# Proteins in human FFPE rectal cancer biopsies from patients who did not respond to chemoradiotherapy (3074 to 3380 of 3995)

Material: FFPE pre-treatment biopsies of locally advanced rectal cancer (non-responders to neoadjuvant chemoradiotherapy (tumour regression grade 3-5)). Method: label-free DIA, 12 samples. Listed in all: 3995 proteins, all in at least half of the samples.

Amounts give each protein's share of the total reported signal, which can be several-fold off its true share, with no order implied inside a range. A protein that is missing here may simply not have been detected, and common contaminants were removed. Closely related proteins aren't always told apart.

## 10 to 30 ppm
* AAR2 (Protein AAR2 homolog)
* AARSD1 (Alanyl-tRNA editing protein Aarsd1)
* AMACR (Alpha-methylacyl-CoA racemase)
* AP2B1/AP1B1 (AP-2 complex subunit beta)
* AP3M1 (AP-3 complex subunit mu-1)
* ARFGAP3 (ADP-ribosylation factor GTPase-activating protein 3)
* ARFIP2 (Arfaptin-2)
* ATP6V0A1 (V-type proton ATPase 116 kDa subunit a 1)
* ATXN10 (Ataxin-10)
* ATXN2L (Ataxin-2-like protein)
* BCKDHB (2-oxoisovalerate dehydrogenase subunit beta, mitochondrial)
* BIN1 (Myc box-dependent-interacting protein 1)
* BLOC1S4 (Biogenesis of lysosome-related organelles complex 1 subunit 4)
* BPHL (Serine hydrolase BPHL)
* Camk2b (Calcium/calmodulin-dependent protein kinase type II subunit beta)
* CD47 (Leukocyte surface antigen CD47)
* CDK4 (Cyclin-dependent kinase 4)
* CENPV (Centromere protein V)
* CHMP5 (Charged multivesicular body protein 5)
* CHP2 (Calcineurin B homologous protein 2)
* CIAO2A (Cytosolic iron-sulfur assembly component 2A)
* CIAO2B (Cytosolic iron-sulfur assembly component 2B)
* COL8A1 (Collagen alpha-1(VIII) chain)
* COX7A1 (Cytochrome c oxidase subunit 7A1, mitochondrial)
* CRYM (Ketimine reductase mu-crystallin)
* D2HGDH (D-2-hydroxyglutarate dehydrogenase, mitochondrial)
* DCTD (Deoxycytidylate deaminase)
* DDX46 (Probable ATP-dependent RNA helicase DDX46)
* DDX56 (Probable ATP-dependent RNA helicase DDX56)
* DENND10P1/DENND10 (Putative DENN domain-containing protein 10 B)
* DHFR (Dihydrofolate reductase)
* DNAAF10 (Dynein axonemal assembly factor 10)
* EBNA1BP2 (Probable rRNA-processing protein EBP2)
* EMC10 (ER membrane protein complex subunit 10)
* ERAL1 (GTPase Era, mitochondrial)
* ESRP2 (Epithelial splicing regulatory protein 2)
* FAM3C (Protein FAM3C)
* FBLN2 (Fibulin-2)
* FCGR3A (Low affinity immunoglobulin gamma Fc region receptor III-A)
* FGF2 (Fibroblast growth factor 2)
* FLII (Protein flightless-1 homolog)
* GALNS (N-acetylgalactosamine-6-sulfatase)
* GET4 (Golgi to ER traffic protein 4 homolog)
* GGPS1 (Geranylgeranyl pyrophosphate synthase)
* GOSR1 (Golgi SNAP receptor complex member 1)
* GPKOW (G-patch domain and KOW motifs-containing protein)
* KLB (Beta-klotho)
* LCP2 (Lymphocyte cytosolic protein 2)
* LMAN2L (VIP36-like protein)
* LMCD1 (LIM and cysteine-rich domains protein 1)
* LPCAT1 (Lysophosphatidylcholine acyltransferase 1)
* LRATD2 (Protein LRATD2)
* LRRC57 (Leucine-rich repeat-containing protein 57)
* MAOB (Amine oxidase [flavin-containing] B)
* MAPKAPK2 (MAP kinase-activated protein kinase 2)
* MBD2 (Methyl-CpG-binding domain protein 2)
* MCAT (Malonyl-CoA-acyl carrier protein transacylase, mitochondrial)
* MCEE (Methylmalonyl-CoA epimerase, mitochondrial)
* METTL26 (Methyltransferase-like 26)
* MFN1 (Mitofusin-1)
* MGLL (Monoglyceride lipase)
* MICAL1 ([F-actin]-monooxygenase MICAL1)
* MINK1 (Misshapen-like kinase 1)
* MMP8 (Neutrophil collagenase)
* MXRA7 (Matrix-remodeling-associated protein 7)
* NARS2 (Asparaginyl-tRNA synthetase)
* NBN (Nibrin)
* NDUFA7 (NADH dehydrogenase [ubiquinone] 1 alpha subcomplex subunit 7)
* NMI (N-myc-interactor)
* NOP10 (H/ACA ribonucleoprotein complex subunit 3)
* NTHL1 (Endonuclease III-like protein 1)
* NUMB (Protein numb homolog)
* NXT2 (NTF2-related export protein 2)
* OASL (2'-5'-oligoadenylate synthase-like protein)
* OLFML3 (Olfactomedin-like protein 3)
* OS9 (Protein OS-9)
* OXSM (3-oxoacyl-[acyl-carrier-protein] synthase, mitochondrial)
* PARP4 (Protein mono-ADP-ribosyltransferase PARP4)
* PBXIP1 (Pre-B-cell leukemia transcription factor-interacting protein 1)
* PEX16 (Peroxisomal membrane protein PEX16)
* PIGT (GPI-anchor transamidase component PIGT)
* PIN4 (Peptidyl-prolyl cis-trans isomerase NIMA-interacting 4)
* PIP4K2A (Phosphatidylinositol 5-phosphate 4-kinase type-2 alpha)
* PLRG1 (Pleiotropic regulator 1)
* PLSCR1 (Phospholipid scramblase 1)
* PON1 (Serum paraoxonase/arylesterase 1)
* PSMG2 (Proteasome assembly chaperone 2)
* PYCR3 (Pyrroline-5-carboxylate reductase 3)
* RANGAP1 (Ran GTPase-activating protein 1)
* RBM42 (RNA-binding protein 42)
* RBM7 (RNA-binding protein 7)
* RFTN1 (Raftlin)
* RIOX2 (Ribosomal oxygenase 2)
* RNMT (mRNA cap guanine-N(7) methyltransferase)
* RPF2 (Ribosome production factor 2 homolog)
* RRAGC/RRAGD (Ras-related GTP-binding protein C)
* RRM1 (Ribonucleoside-diphosphate reductase large subunit)
* RWDD4 (RWD domain-containing protein 4)
* SCYL1 (N-terminal kinase-like protein)
* SEC63 (Translocation protein SEC63 homolog)
* SEL1L (Protein sel-1 homolog 1)
* SERF2 (Small EDRK-rich factor 2)
* SGCD (Delta-sarcoglycan)
* SLC67A1 (Solute carrier family 67 member A1)
* SMPDL3B (Acid sphingomyelinase-like phosphodiesterase 3b)
* SNW1 (SNW domain-containing protein 1)
* SPATS2L (SPATS2-like protein)
* SPG21 (Maspardin)
* SPINT2 (Kunitz-type protease inhibitor 2)
* SPTB (Spectrin beta chain, erythrocytic)
* SPTLC1 (Serine palmitoyltransferase 1)
* SQSTM1 (Sequestosome-1)
* SRRM2 (Serine/arginine repetitive matrix protein 2)
* STARD7 (StAR-related lipid transfer protein 7, mitochondrial)
* STK26/STK24 (Serine/threonine-protein kinase 26)
* STRIP1 (Striatin-interacting protein 1)
* STX3 (Syntaxin-3)
* STXBP3 (Syntaxin-binding protein 3)
* TARS2 (Threonine--tRNA ligase, mitochondrial)
* TBC1D17 (TBC1 domain family member 17)
* TDP2 (Tyrosyl-DNA phosphodiesterase 2)
* TFCP2 (Alpha-globin transcription factor CP2)
* TIMM29 (Mitochondrial import inner membrane translocase subunit Tim29)
* TM9SF3 (Transmembrane 9 superfamily member 3)
* TMEM179B (Transmembrane protein 179B)
* TMEM214 (Transmembrane protein 214)
* TNPO1 (Transportin-1)
* TOR1A (Torsin-1A)
* TRA2A (Transformer-2 protein homolog alpha)
* TRADD (Tumor necrosis factor receptor type 1-associated DEATH domain protein)
* TRMT5 (tRNA (guanine(37)-N(1))-methyltransferase)
* TYROBP (TYRO protein tyrosine kinase-binding protein)
* UBA7 (Ubiquitin-like modifier-activating enzyme 7)
* UBE2Z (Ubiquitin-conjugating enzyme E2 Z)
* UBR4 (E3 ubiquitin-protein ligase UBR4)
* UBXN4 (UBX domain-containing protein 4)
* UEVLD (Ubiquitin-conjugating enzyme E2 variant 3)
* URM1 (Ubiquitin-related modifier 1)
* USH1C (Harmonin)
* VAMP7 (Vesicle-associated membrane protein 7)
* VPS33A (Vacuolar protein sorting-associated protein 33A)
* VPS51 (Vacuolar protein sorting-associated protein 51 homolog)
* VPS52 (Vacuolar protein sorting-associated protein 52 homolog)
* VRK1 (Serine/threonine-protein kinase VRK1)
* WASH3P/WASH2P (Putative WAS protein family homolog 3)
* WDR44 (WD repeat-containing protein 44)

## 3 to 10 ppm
* A1CF (APOBEC1 complementation factor)
* ABHD12 (Lysophosphatidylserine lipase ABHD12)
* ACYP2 (Acylphosphatase-2)
* AGTRAP (Type-1 angiotensin II receptor-associated protein)
* AIFM2 (Ferroptosis suppressor protein 1)
* ALG1 (Chitobiosyldiphosphodolichol beta-mannosyltransferase)
* AMDHD2 (N-acetylglucosamine-6-phosphate deacetylase)
* APOL3 (Apolipoprotein L3)
* ARFGAP1 (ADP-ribosylation factor GTPase-activating protein 1)
* ARL2BP (ADP-ribosylation factor-like protein 2-binding protein)
* ARMT1 (Damage-control phosphatase ARMT1)
* ARSJ (Arylsulfatase J)
* ASNS (Asparagine synthetase [glutamine-hydrolyzing])
* ATPAF1 (ATP synthase mitochondrial F1 complex assembly factor 1)
* B3GNT6 (Acetylgalactosaminyl-O-glycosyl-glycoprotein beta-1,3-N-acetylglucosaminyltransferase)
* BABAM2 (BRISC and BRCA1-A complex member 2)
* BYSL (Bystin)
* CCDC127 (Coiled-coil domain-containing protein 127)
* CD38 (ADP-ribosyl cyclase/cyclic ADP-ribose hydrolase 1)
* CD5L (CD5 antigen-like)
* CDC42EP5 (Cdc42 effector protein 5)
* CDK2 (Cyclin-dependent kinase 2)
* CDKN2AIP (CDKN2A-interacting protein)
* CFDP1 (Craniofacial development protein 1)
* CFI (Complement factor I)
* CHERP (Calcium homeostasis endoplasmic reticulum protein)
* CLP1 (Polyribonucleotide 5'-hydroxyl-kinase Clp1)
* CLPTM1 (Putative lipid scramblase CLPTM1)
* COPS2 (COP9 signalosome complex subunit 2)
* COQ10B (Coenzyme Q-binding protein COQ10 homolog B, mitochondrial)
* COQ3 (Ubiquinone biosynthesis O-methyltransferase, mitochondrial)
* CPD (Carboxypeptidase D)
* CPSF1 (Cleavage and polyadenylation specificity factor subunit 1)
* DCUN1D1 (DCN1-like protein 1)
* DDX27 (Probable ATP-dependent RNA helicase DDX27)
* DENND2D (DENN domain-containing protein 2D)
* DLG3 (Disks large homolog 3)
* DNAJA1 (DnaJ homolog subfamily A member 1)
* DNAJB2 (DnaJ homolog subfamily B member 2)
* EIF2B1 (Translation initiation factor eIF2B subunit alpha)
* EIF2B2 (Translation initiation factor eIF2B subunit beta)
* EIF4E2 (Eukaryotic translation initiation factor 4E type 2)
* EML3 (Echinoderm microtubule-associated protein-like 3)
* ENPP4 (Bis(5'-adenosyl)-triphosphatase ENPP4)
* ERLIN1/ERLIN2 (Erlin-1)
* EXOSC9 (Exosome complex component RRP45)
* FAM98A (Protein FAM98A)
* FAM98C (Protein FAM98C)
* FHIT (Bis(5'-adenosyl)-triphosphatase)
* FKBP5 (Peptidyl-prolyl cis-trans isomerase FKBP5)
* GAK (Cyclin-G-associated kinase)
* GALNT5 (Polypeptide N-acetylgalactosaminyltransferase 5)
* GAPVD1 (GTPase-activating protein and VPS9 domain-containing protein 1)
* GATB (Glutamyl-tRNA(Gln) amidotransferase subunit B, mitochondrial)
* GEMIN5 (Gem-associated protein 5)
* GLUL (Glutamine synthetase)
* GNB4 (Guanine nucleotide-binding protein subunit beta-4)
* GOLIM4 (Golgi integral membrane protein 4)
* GPD1 (Glycerol-3-phosphate dehydrogenase [NAD(+)], cytoplasmic)
* GRWD1 (Glutamate-rich WD repeat-containing protein 1)
* GTF2F2 (General transcription factor IIF subunit 2)
* GTPBP6 (Putative GTP-binding protein 6)
* HARS2 (Histidine--tRNA ligase, mitochondrial)
* HLA-DQA1 (HLA class II histocompatibility antigen, DQ alpha 1 chain)
* HSPA13 (Heat shock 70 kDa protein 13)
* HTATSF1 (17S U2 SnRNP complex component HTATSF1)
* ICAM1 (Intercellular adhesion molecule 1)
* ICAM3 (Intercellular adhesion molecule 3)
* IGHV3-49 (Immunoglobulin heavy variable 3-49)
* IGLV8-61 (Immunoglobulin lambda variable 8-61)
* IPO4 (Importin-4)
* ITIH3 (Inter-alpha-trypsin inhibitor heavy chain H3)
* ITIH5 (Inter-alpha-trypsin inhibitor heavy chain H5)
* KPNA4 (Importin subunit alpha-3)
* LAMB2 (Laminin subunit beta-2)
* LPP (Lipoma-preferred partner)
* LSM12 (Protein LSM12)
* LTC4S (Leukotriene C4 synthase)
* MAGED2 (Melanoma-associated antigen D2)
* MAIP1 (m-AAA protease-interacting protein 1, mitochondrial)
* MAN1A1 (Mannosyl-oligosaccharide 1,2-alpha-mannosidase IA)
* MAP1B (Microtubule-associated protein 1B)
* MBLAC2 (Acyl-coenzyme A thioesterase MBLAC2)
* MFSD10 (Major facilitator superfamily domain-containing protein 10)
* MGMT (Methylated-DNA--protein-cysteine methyltransferase)
* MMAA (Methylmalonic aciduria type A protein, mitochondrial)
* MRM1 (rRNA methyltransferase 1, mitochondrial)
* MYO6 (Unconventional myosin-VI)
* NAA20 (N-alpha-acetyltransferase 20)
* NAPG (Gamma-soluble NSF attachment protein)
* NDUFAB1 (Acyl carrier protein, mitochondrial)
* NECAP1 (Adaptin ear-binding coat-associated protein 1)
* NGLY1 (Peptide-N(4)-(N-acetyl-beta-glucosaminyl)asparagine amidase)
* NPEPL1 (Probable aminopeptidase NPEPL1)
* NUCB2 (Nucleobindin-2)
* NUDT1 (Oxidized purine nucleoside triphosphate hydrolase)
* NUDT8 (Mitochondrial coenzyme A diphosphatase NUDT8)
* NUP43 (Nucleoporin Nup43)
* NUP98 (Nuclear pore complex protein Nup98-Nup96)
* OAS3 (2'-5'-oligoadenylate synthase 3)
* OSBP (Oxysterol-binding protein 1)
* OSBPL2 (Oxysterol-binding protein-related protein 2)
* P3H4 (Endoplasmic reticulum protein SC65)
* PAPOLA (Poly(A) polymerase alpha)
* PARD6B (Partitioning defective 6 homolog beta)
* PATL1 (Protein PAT1 homolog 1)
* PCK1 (Phosphoenolpyruvate carboxykinase, cytosolic [GTP])
* PES1 (Pescadillo homolog)
* PLCD1 (1-phosphatidylinositol 4,5-bisphosphate phosphodiesterase delta-1)
* PLIN1 (Perilipin-1)
* PLOD2 (Procollagen-lysine,2-oxoglutarate 5-dioxygenase 2)
* PM20D2 (Xaa-Arg dipeptidase)
* PNN (Pinin)
* PODN (Podocan)
* POF1B (Protein POF1B)
* PPOX (Protoporphyrinogen oxidase)
* PPP1R12A (Protein phosphatase 1 regulatory subunit 12A)
* PRKCD (Protein kinase C delta type)
* PRPF6 (Pre-mRNA-processing factor 6)
* PTGES (Prostaglandin E synthase)
* RAB19 (Ras-related protein Rab-19)
* RBP5 (Retinol-binding protein 5)
* RDH10 (Retinol dehydrogenase 10)
* REG1A (Lithostathine-1-alpha)
* RIOX1 (Ribosomal oxygenase 1)
* RTL8C/RTL8A (Retrotransposon Gag-like protein 8C)
* RTN2 (Reticulon-2)
* SEH1L (Nucleoporin SEH1)
* SGSM3 (Small G protein signaling modulator 3)
* SIPA1 (Signal-induced proliferation-associated protein 1)
* SIRT3 (NAD-dependent protein deacetylase sirtuin-3, mitochondrial)
* SLC25A46 (Mitochondrial outer membrane protein SLC25A46)
* SLX9 (Ribosome biogenesis protein SLX9 homolog)
* SMARCE1 (SWI/SNF-related matrix-associated actin-dependent regulator of chromatin subfamily E member 1)
* SNX17 (Sorting nexin-17)
* SPARC (SPARC)
* STK38L (Serine/threonine-protein kinase 38-like)
* STK4 (Serine/threonine-protein kinase 4)
* SUMF1 (Formylglycine-generating enzyme)
* SUN1 (SUN domain-containing protein 1)
* TBC1D9B (TBC1 domain family member 9B)
* TCIRG1 (V-type proton ATPase 116 kDa subunit a 3)
* THOC6 (THO complex subunit 6)
* TIMMDC1 (Complex I assembly factor TIMMDC1, mitochondrial)
* TMEM106B (Transmembrane protein 106B)
* TMEM160 (Transmembrane protein 160)
* TMEM65 (Transmembrane protein 65)
* TNKS1BP1 (182 kDa tankyrase-1-binding protein)
* TRIO (Triple functional domain protein)
* TSR1 (Pre-rRNA-processing protein TSR1 homolog)
* TUBGCP3 (Gamma-tubulin complex component 3)
* UGT2B17 (UDP-glucuronosyltransferase 2B17)
* UNC45A (Protein unc-45 homolog A)
* USE1 (Vesicle transport protein USE1)
* USP11 (Ubiquitin carboxyl-terminal hydrolase 11)
* VPS13C (Intermembrane lipid transfer protein VPS13C)
* WARS2 (Tryptophan--tRNA ligase, mitochondrial)
* WASL (Actin nucleation-promoting factor WASL)
* WNK2 (Serine/threonine-protein kinase WNK2)
* XPOT (Exportin-T)
* YTHDC2 (3'-5' RNA helicase YTHDC2)